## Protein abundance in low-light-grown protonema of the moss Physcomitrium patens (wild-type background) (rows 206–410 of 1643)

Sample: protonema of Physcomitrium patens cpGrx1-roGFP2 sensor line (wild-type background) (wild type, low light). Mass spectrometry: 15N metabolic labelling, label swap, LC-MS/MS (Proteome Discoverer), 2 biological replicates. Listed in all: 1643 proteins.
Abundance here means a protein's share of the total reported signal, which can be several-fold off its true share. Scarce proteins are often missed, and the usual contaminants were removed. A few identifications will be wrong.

Phypa_441567 protein sequence for mip tip subfamily (Pp1s101_226V6.1): 0.071%; Phypa_422577 protein sequence for 40s ribosomal protein (Pp1s2_290V6.1): 0.071%; Phypa_424072 protein sequence for elongation factor 1- (Pp1s7_451V6.2): 0.07%; Phypa_424831 protein sequence for gene aldh11d nadp-dependent glyceraldehyde-3-phosphate (Pp1s10_228V6.1): 0.07%; Phypa_432149 protein sequence for peroxiredoxin 6 (Pp1s40_134V6.1): 0.069%; Phypa_430563 protein sequence for glutamate decarboxylase (Pp1s34_308V6.2): 0.069%; Phypa_458326 protein sequence for 14-3-3 protein lil 1433-3 (Pp1s348_15V6.1): 0.069%; Phypa_446013 protein sequence for ribosomal protein l19 (Pp1s144_37V6.1): 0.069%; Phypa_442138 protein sequence for thioredoxin m (Pp1s106_68V6.2): 0.069%; Phypa_426143 protein sequence for glutamate-1-semialdehyde- -aminomutase (Pp1s15_292V6.1): 0.068%; Phypa_445833 protein sequence for -like familyexpressed (Pp1s143_131V6.3): 0.068%; Phypa_422334 protein sequence for dna-binding protein (Pp1s2_529V6.1): 0.068%; Phypa_444706 protein sequence for superoxide dismutase (Pp1s131_153V6.2): 0.067%; Phypa_445552 protein sequence for glutamyl-trna synthetase (Pp1s139_3V6.1): 0.067%; Phypa_460921 protein sequence for inositol monophosphatase (Pp1s465_18V6.1): 0.067%; Phypa_439965 protein sequence for fructose-bisphosphate aldolase (Pp1s89_161V6.2): 0.066%; Phypa_441521 protein sequence for photosystem i reaction center subunit iv a (Pp1s101_2V6.1): 0.066%; Phypa_426026 protein sequence for 40s ribosomal protein s18 (Pp1s14_438V6.1): 0.066%; Phypa_460877 protein sequence for pectin methylesterase (Pp1s461_15V6.1): 0.065%; Phypa_430028 protein sequence for stress-induced protein sti1-like protein (Pp1s31_392V6.1): 0.065%; Phypa_447554 protein sequence for MED24.18 (Pp1s161_69V6.1) from Arabidopsis thaliana: 0.065%; Phypa_426167 protein sequence for receptor of activated protein kinase c component of 40s small ribosomal subunit (Pp1s15_197V6.1): 0.065%; Phypa_453450 protein sequence for chloroplast chlorophyll a b-binding protein (Pp1s241_86V6.2): 0.065%; Phypa_431681 protein sequence for 60s acidic ribosomal protein (Pp1s38_196V6.1): 0.065%; Phypa_460253 protein sequence for catalase (Pp1s422_8V6.1): 0.064%; Phypa_437949 protein sequence for adenosine kinase (Pp1s74_140V6.1): 0.064%; Phypa_454108 protein sequence for gene abcb16 multidrug resistance protein (Pp1s252_67V6.2): 0.064%.
Phypa_434120 (Pp1s52_261V6.1): 0.064%; Phypa_456003 protein sequence for ketol-acid chloroplast (Pp1s290_40V6.1): 0.063%; Phypa_442960 protein sequence for 40s ribosomal protein s5 (Pp1s114_143V6.1): 0.062%; Phypa_422549 protein sequence for 60s ribosomal protein l10-3 (Pp1s2_197V6.1): 0.062%; Phypa_459252 protein sequence for -like atpase (Pp1s378_9V6.1): 0.062%; Phypa_429757 protein sequence for 60s ribosomal protein (Pp1s30_44V6.1): 0.061%; Phypa_461303 protein sequence for chloroplast envelope anion channel-forming tic110 family (Pp1s509_22V6.2): 0.061%; Phypa_443071 protein sequence for transitional endoplasmic reticulum (Pp1s115_6V6.1): 0.059%; Phypa_425674 protein sequence for 40s ribosomal protein s15 (Pp1s13_413V6.1): 0.059%; Phypa_436710 protein sequence for heat shock 70 kda protein 4 (Pp1s67_237V6.1): 0.059%; Phypa_448598 protein sequence for ferredoxin--nadp+ reductase-like protein (Pp1s174_107V6.1): 0.058%; Phypa_435351 protein sequence for 60s ribosomal protein (Pp1s59_122V6.1): 0.058%; Phypa_454994 protein sequence for rieske (2fe-2s) domain protein (Pp1s270_57V6.1): 0.058%; Phypa_430060 protein sequence for quinone-oxidoreductase qr2 (Pp1s32_160V6.1): 0.057%; Phypa_460134 protein sequence for hydroxypyruvate reductase (Pp1s414_8V6.1): 0.057%; Phypa_445323 protein sequence for ketose-bisphosphate aldolase class-ii family protein (Pp1s137_96V6.2): 0.057%; Phypa_453672 protein sequence for Isocitrate dehydrogenase (Pp1s245_29V6.1) from Medicago sativa: 0.057%; Phypa_424806 protein sequence for vacuolar h+-atpase catalytic subunit (Pp1s10_201V6.1): 0.057%; Phypa_458725 protein sequence for pyridoxal-5 -phosphate-dependent protein beta subunit (Pp1s359_40V6.1): 0.057%; Phypa_422224 protein sequence for 60s ribosomal protein l21 (Pp1s1_780V6.1): 0.056%; Phypa_444845 protein sequence for elongation factor 1-gamma 3 (Pp1s132_188V6.1): 0.056%; Phypa_439544 protein sequence for atp synthase subunit beta (Pp1s85_75V6.2): 0.056%; Phypa_450622 protein sequence for F6F9.6 (Pp1s200_12V6.1) from Arabidopsis thaliana: 0.056%; Phypa_447637 protein sequence for 40s ribosomal protein (Pp1s162_83V6.1): 0.056%; Phypa_434171 protein sequence for unknown (Pp1s52_214V6.1) from Picea sitchensis: 0.056%; Phypa_432540 protein sequence for ascorbate peroxidase (Pp1s43_80V6.1): 0.056%; Phypa_431557 protein sequence for phosphoglycerate dehydrogenase (Pp1s38_238V6.2): 0.055%.
Phypa_422322 protein sequence for pr10 protein (Pp1s2_443V6.1): 0.055%; Phypa_423423 protein sequence for gene ndpk2b nucleoside diphosphate kinase (Pp1s5_222V6.2): 0.055%; Phypa_461224 protein sequence for gene aldh2b aldehyde dehydrogenase (Pp1s496_1V6.2): 0.054%; Phypa_438869 protein sequence for hypothetical protein (Pp1s81_151V6.1) from Dictyostelium discoideum: 0.054%; Phypa_450252 protein sequence for chaperone clpb expressed (Pp1s196_10V6.1): 0.054%; Phypa_426318 protein sequence for 60s ribosomal protein l23 (Pp1s15_152V6.1): 0.054%; Phypa_454716 protein sequence for K19E20.4 (Pp1s266_39V6.2) from Arabidopsis thaliana: 0.053%; Phypa_454852 protein sequence for contains ESTs AU101298(E4372),D48939(S15524) similar to Arabidopsis thaliana chromosome 1, F25A4.30 unknown protein (Pp1s268_34V6.1) from Oryza sativa: 0.051%; Phypa_430876 protein sequence for cytochrome b6-f complex iron-sulfur subunit (Pp1s35_78V6.1): 0.05%; Phypa_450199 protein sequence for alpha- glucan phosphorylase l-1 chloroplastic amyloplastic (Pp1s195_41V6.1): 0.05%; Phypa_450596 protein sequence for phosphoglucomutase (Pp1s199_101V6.1): 0.049%; Phypa_445314 protein sequence for 14-3-3 protein (Pp1s137_194V6.1): 0.049%; Phypa_439148 protein sequence for photosystem i reaction center subunit v (Pp1s83_246V6.1): 0.049%; Phypa_449127 protein sequence for glycosyltransferase family 35 protein (Pp1s180_124V6.1): 0.049%; Phypa_452768 protein sequence for F3E22.14 (Pp1s230_50V6.1) from Arabidopsis thaliana: 0.049%; Phypa_461005 protein sequence for Fructose-bisphosphate aldolase, chloroplast precursor (ALDP) [no tax name] (Pp1s475_27V6.2): 0.049%; Phypa_441424 protein sequence for F7A19.2 (Pp1s100_119V6.1) from Arabidopsis thaliana: 0.049%; Phypa_458424 protein sequence for translation elongation factor g (Pp1s352_4V6.1): 0.048%; Phypa_429895 protein sequence for thioredoxin peroxidase (Pp1s31_128V6.1): 0.048%; Phypa_422409 protein sequence for 60s ribosomal protein (Pp1s2_412V6.1): 0.048%; Phypa_458226 protein sequence for carbamoyl-phosphate large glutamine-dependent (Pp1s343_21V6.1): 0.048%; Phypa_434277 protein sequence for fad fmn-containing dehydrogenase (Pp1s53_159V6.1): 0.048%; Phypa_458390 protein sequence for heat shock protein 70 (Pp1s351_21V6.1): 0.048%; Phypa_456882 protein sequence for glyceraldehyde-3-phosphate dehydrogenase (Pp1s309_73V6.1): 0.047%; Phypa_427045 protein sequence for 40s ribosomal protein s10 (Pp1s18_236V6.1): 0.047%; Phypa_449191 protein sequence for amino acid selective channel protein (Pp1s181_107V6.1): 0.047%; Phypa_441031 protein sequence for 60s ribosomal protein (Pp1s97_78V6.2): 0.047%.
Phypa_437920 protein sequence for elongation factor ts (Pp1s74_243V6.1): 0.047%; Phypa_450736 protein sequence for gene arfa11 adp-ribosylation factor (Pp1s201_39V6.1): 0.046%; Phypa_429304 protein sequence for 60S ribosomal protein L15-1 (Pp1s28_15V6.1) from Picea mariana: 0.046%; Phypa_454319 protein sequence for 40s ribosomal protein (Pp1s257_105V6.1): 0.046%; Phypa_446853 protein sequence for ribosomal protein l3 (Pp1s154_131V6.1): 0.046%; Phypa_445705 protein sequence for rhodanese-like family protein (Pp1s141_8V6.1): 0.045%; Phypa_446667 protein sequence for phosphoglucomutase phosphomannomutase family protein (Pp1s152_87V6.2): 0.045%; Phypa_447725 protein sequence for 60s ribosomal protein l7-2 (Pp1s163_37V6.1): 0.045%; Phypa_442878 protein sequence for ribonucleoprotein a (Pp1s114_138V6.1): 0.044%; Phypa_427160 protein sequence for glutamine synthetase (Pp1s19_279V6.1): 0.044%; Phypa_460336 protein sequence for 40s ribosomal protein s15a (Pp1s426_18V6.1): 0.044%; Phypa_423732 protein sequence for autoinhibited h+ atpase (Pp1s6_11V6.1): 0.044%; Phypa_441116 protein sequence for glutathione peroxidase (Pp1s98_2V6.1): 0.044%; Phypa_461457 protein sequence for aspartate aminotransferase (Pp1s540_7V6.1): 0.043%; Phypa_438947 protein sequence for gene rabe12 small gtp-binding protein (Pp1s81_37V6.1): 0.043%; Phypa_442401 protein sequence for protochlorophyllide reductase b (Pp1s108_171V6.2): 0.042%; Phypa_458467 protein sequence for glyceraldehyde-3-phosphate dehydrogenase (Pp1s353_25V6.2): 0.042%; Phypa_452402 protein sequence for 10-formyltetrahydrofolate synthetase (Pp1s224_1V6.1): 0.042%; Phypa_425040 protein sequence for glyceraldehyde-3-phosphate dehydrogenase (Pp1s11_397V6.4): 0.042%; Phypa_444600 protein sequence for cell elongation protein (Pp1s130_191V6.1): 0.041%; Phypa_433287 protein sequence for 40s ribosomal protein s9 (Pp1s47_40V6.1): 0.041%; Phypa_425306 (Pp1s12_44V6.1): 0.041%; Phypa_438172 protein sequence for alpha amylase inhibitor precursor (Pp1s76_48V6.1): 0.041%; Pp1s201_89V6.1 from Arabidopsis thaliana: 0.041%; Phypa_455101 protein sequence for MBB18.21 (Pp1s273_61V6.1) from Arabidopsis thaliana: 0.041%; Phypa_443901 protein sequence for T22H22.19 (Pp1s123_97V6.1) from Arabidopsis thaliana: 0.041%; Phypa_431424 protein sequence for 60s ribosomal protein l7a (Pp1s37_336V6.1): 0.041%.
Phypa_450690 protein sequence for protein disulfide (Pp1s201_115V6.2): 0.041%; Phypa_460233 protein sequence for oxygen-evolving enhancer protein 1 (Pp1s421_3V6.1): 0.041%; Phypa_447498 protein sequence for sulfite reductase (Pp1s160_137V6.1): 0.04%; Pp1s372_38V6.4 from Arabidopsis thaliana: 0.04%; Phypa_428263 protein sequence for betaine aldehyde dehydrogenase (Pp1s23_38V6.3): 0.04%; Phypa_453534 protein sequence for 60s ribosomal protein l12 (Pp1s242_7V6.1): 0.04%; Phypa_430087 protein sequence for 30s ribosomal protein s1 (Pp1s32_313V6.1): 0.04%; Phypa_427630 protein sequence for gene raba23 ras-related protein rab11a (Pp1s21_298V6.3): 0.04%; Phypa_428707 (Pp1s26_72V6.2): 0.039%; Phypa_438229 protein sequence for dihydrodipicolinate synthase (Pp1s77_324V6.2): 0.039%; Phypa_430880 protein sequence for atp citrate lyase (Pp1s35_384V6.2): 0.038%; Phypa_424819 protein sequence for 50s ribosomal protein (Pp1s10_254V6.1): 0.038%; Phypa_424925 protein sequence for 40s ribosomal protein (Pp1s10_190V6.1): 0.038%; Phypa_444183 protein sequence for intracellular chloride channel (Pp1s126_26V6.1): 0.038%; Phypa_453925 protein sequence for 60s ribosomal protein l36-2 (Pp1s249_65V6.1): 0.038%; Phypa_458401 protein sequence for seed maturation protein (Pp1s351_49V6.1): 0.038%; Phypa_439922 protein sequence for aspartate kinase-homoserine dehydrogenase (Pp1s88_62V6.1): 0.037%; Phypa_440717 protein sequence for peroxiredoxin q (Pp1s95_45V6.1): 0.037%; Phypa_452280 protein sequence for 40s ribosomal protein (Pp1s223_73V6.1): 0.037%; Phypa_448137 protein sequence for phosphoglucomutase a (Pp1s168_70V6.2): 0.037%; Phypa_458033 protein sequence for glutathione s-transferase (Pp1s339_37V6.1): 0.037%; Phypa_440571 protein sequence for aspartic proteinase (Pp1s93_73V6.2): 0.037%; Phypa_438070 protein sequence for oxygen-evolving enhancer protein chloroplast (Pp1s75_141V6.1): 0.036%; NP_904200.1 rps4 ribosomal protein S4 (PhpapaCp037): 0.036%; Phypa_441331 protein sequence for amino acid binding (Pp1s99_201V6.1): 0.036%; NP_904232.1 rps19 ribosomal protein S19 (PhpapaCp069): 0.036%; Phypa_458153 protein sequence for alanine aminotransferase (Pp1s341_73V6.2): 0.036%.
Phypa_456649 protein sequence for 60s ribosomal protein l18 (Pp1s304_9V6.1): 0.036%; Phypa_445394 protein sequence for elongation factor 2 (Pp1s138_81V6.1): 0.036%; Phypa_445821 protein sequence for peptidylprolyl isomerase fkbp-type (Pp1s143_175V6.1): 0.035%; Phypa_457415 protein sequence for isomerase peptidyl-prolyl cis-trans isomerase (Pp1s323_28V6.1): 0.035%; Phypa_425802 protein sequence for K9P8.10 (Pp1s14_358V6.1) from Arabidopsis thaliana: 0.035%; Phypa_439178 protein sequence for MDA7.7 (Pp1s83_80V6.1) from Arabidopsis thaliana: 0.035%; Phypa_459760 protein sequence for vitamin-b12 independent methionine 5-methyltetrahydropteroyltriglutamate-homocysteine (Pp1s399_19V6.2): 0.035%; Phypa_432773 protein sequence for hypothetical protein (Pp1s44_232V6.1) from Dictyostelium discoideum: 0.035%; Phypa_454392 protein sequence for 30s ribosomal protein s13 (Pp1s258_19V6.1): 0.034%; Phypa_450250 protein sequence for 50s ribosomal protein l1 (Pp1s196_76V6.1): 0.034%; Phypa_434635 protein sequence for benzoquinone reductase (Pp1s55_98V6.1): 0.034%; NP_904191.1 ycf4 photosystem I assembly protein Ycf4 (PhpapaCp028): 0.034%; Phypa_453133 protein sequence for pectin methylesterase (Pp1s236_72V6.1): 0.034%; Phypa_457133 protein sequence for F18F4.150 (Pp1s314_34V6.1) from Arabidopsis thaliana: 0.034%; Phypa_435799 protein sequence for protein z (Pp1s61_265V6.4): 0.033%; Phypa_438934 protein sequence for mitochondrial processing peptidase (Pp1s81_54V6.1): 0.033%; Phypa_453254 protein sequence for cysteine proteinase inhibitor b (cystatin b) (Pp1s238_60V6.1): 0.033%; Phypa_427917 protein sequence for protein z (Pp1s22_263V6.1): 0.033%; Phypa_430479 protein sequence for sigma 54 modulation protein ribosomal protein s30ea (Pp1s33_7V6.1): 0.032%; Phypa_422533 protein sequence for adp-glucose pyrophosphorylase small subunit (Pp1s2_392V6.1): 0.032%; Phypa_440867 protein sequence for fad binding domain containing protein (Pp1s96_200V6.1): 0.032%; Phypa_427533 protein sequence for T5A14.12 (Pp1s20_130V6.2) from Arabidopsis thaliana: 0.032%; Phypa_439130 (Pp1s83_192V6.2): 0.032%; Phypa_433115 protein sequence for ribulose- -bisphosphate carboxylase oxygenase small subunit (Pp1s46_42V6.1): 0.032%; Phypa_431483 protein sequence for T23E18.2 (Pp1s37_41V6.1) from Arabidopsis thaliana: 0.032%; Phypa_447045 protein sequence for cell division protein (Pp1s156_30V6.1): 0.032%; Phypa_451127 protein sequence for importin beta- (Pp1s207_106V6.2): 0.032%.
Phypa_448086 protein sequence for gdp dissociation inhibitor (Pp1s167_1V6.1): 0.032%; Phypa_435417 protein sequence for 40s ribosomal protein sa (Pp1s59_133V6.1): 0.031%; Phypa_446040 protein sequence for elongation factor 1-delta 1 (Pp1s145_172V6.1): 0.031%; Phypa_455304 protein sequence for ru large subunit-binding protein subunit beta (Pp1s276_75V6.1): 0.031%; Phypa_431869 protein sequence for malate glyoxysomal precursor (Pp1s39_428V6.1): 0.031%; Phypa_446929 protein sequence for dihydrolipoyllysine-residue succinyltransferase component of 2-oxoglutarate dehydrogenase complex (Pp1s154_6V6.1): 0.031%; Phypa_439114 protein sequence for aldo keto reductase (Pp1s83_53V6.1): 0.031%; Phypa_443890 protein sequence for dihydroxy-acid dehydratase (Pp1s123_144V6.1): 0.031%; Phypa_430018 protein sequence for Photosystem II 22 kDa protein, chloroplast precursor (CP22) (Pp1s31_279V6.1) from Spinacia oleracea: 0.031%; Phypa_432176 protein sequence for glucose-6-phosphate isomerase (Pp1s41_309V6.1): 0.031%; Phypa_439456 protein sequence for beta chain (Pp1s85_186V6.1): 0.031%; Phypa_457339 protein sequence for photosystem i reaction center subunit iv a (Pp1s319_36V6.1): 0.03%; Phypa_455321 protein sequence for glycine cleavage system p-protein (Pp1s276_86V6.1): 0.03%; Phypa_446811 protein sequence for fructose- -bisphosphatase (Pp1s153_72V6.1): 0.03%; Phypa_442130 protein sequence for ribosomal protein l30 (Pp1s106_167V6.1): 0.03%; Phypa_426338 protein sequence for gene ndpk3a nucleoside-diphosphate kinase (Pp1s15_126V6.1): 0.03%; Phypa_448479 protein sequence for chloroplast-localized ptr -binding protein1 (Pp1s172_23V6.1): 0.03%; Phypa_436606 protein sequence for alpha- -glucan-protein synthase (Pp1s66_154V6.1): 0.03%; Phypa_426204 protein sequence for ru large subunit-binding protein subunit beta (Pp1s15_485V6.1): 0.03%; Phypa_451962 protein sequence for ala dehydratase (Pp1s219_94V6.1): 0.03%; Phypa_427704 protein sequence for hypothetical protein (Pp1s21_36V6.1) from Dictyostelium discoideum: 0.03%; Phypa_448374 protein sequence for Fructose-bisphosphate aldolase, chloroplast precursor (ALDP) [no tax name] (Pp1s171_150V6.1): 0.029%; Phypa_441778 protein sequence for plasma membrane intrinsic protein (Pp1s102_107V6.1): 0.029%; Phypa_428103 protein sequence for cytosolic orthophosphate dikinase (Pp1s23_50V6.1): 0.029%; Phypa_438823 protein sequence for F9N12.8 (Pp1s81_153V6.1) from Arabidopsis thaliana: 0.029%; Phypa_424633 protein sequence for hsp70 interacting protein thioredoxin chimera (Pp1s9_386V6.1): 0.029%; Phypa_436451 protein sequence for glutathione-dependent formaldehyde dehydrogenase (Pp1s65_226V6.3): 0.029%.
Phypa_441530 protein sequence for 60s ribosomal protein l14 (Pp1s101_10V6.1): 0.029%; Phypa_460928 protein sequence for gene ftr1 plasma membrane iron permease (Pp1s465_25V6.2): 0.029%; Phypa_441308 protein sequence for plasma membrane iron permease (Pp1s99_150V6.1): 0.028%; Phypa_431802 protein sequence for udp-glucose pyrophosphorylase (Pp1s39_82V6.1): 0.028%; Phypa_427057 protein sequence for acetyl- biotin carboxylase (Pp1s18_23V6.1): 0.028%; Phypa_454951 protein sequence for plastidic atp adp transporter (Pp1s270_50V6.1): 0.028%; Phypa_453279 protein sequence for magnesium-protoporphyrin ix monomethyl ester (Pp1s239_18V6.1): 0.028%; Phypa_426958 protein sequence for amp dependent (Pp1s18_41V6.3): 0.028%; Phypa_424389 protein sequence for succinate- ligase (Pp1s9_103V6.1): 0.028%; Phypa_448520 protein sequence for glyoxal oxidase (Pp1s173_129V6.1): 0.028%; Phypa_444513 protein sequence for lysosomal alpha- (Pp1s129_147V6.1): 0.028%; Phypa_456075 protein sequence for heat shock protein 90 (Pp1s291_62V6.1): 0.028%; Phypa_430410 protein sequence for short chain type (Pp1s33_206V6.2): 0.028%; Phypa_452590 protein sequence for Thylakoid lumenal 19 kDa protein, chloroplast precursor (P19) [no tax name] (Pp1s227_133V6.1): 0.028%; Phypa_439108 protein sequence for phosphoenolpyruvate carboxylase (Pp1s83_144V6.1): 0.028%; Phypa_442447 protein sequence for s-adenosylmethionine synthetase (Pp1s109_127V6.1): 0.028%.